SCCPDH, Saccharopine dehydrogenase-like oxidoreductase in Equus caballus

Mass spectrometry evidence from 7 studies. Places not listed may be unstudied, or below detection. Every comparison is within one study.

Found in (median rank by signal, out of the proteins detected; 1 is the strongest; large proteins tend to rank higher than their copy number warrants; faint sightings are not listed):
sperm  #15 of 190 (2 studies, 14 to 16)
right ventricle  #570 of 4600 (1 study)
left atrium  #700 of 3100 (3 studies, 560 to 1100)
left ventricle  #820 of 3600 (2 studies, 530 to 1100)
right atrium  #900 of 3900 (2 studies, 640 to 1200)
deep digital flexor tendon  #1300 of 3900 (1 study)
common digital extensor tendon  #1300 of 3800 (1 study)
endometrium  #1000 of 2000 (1 study)
superficial digital flexor tendon  #1600 of 4600 (1 study)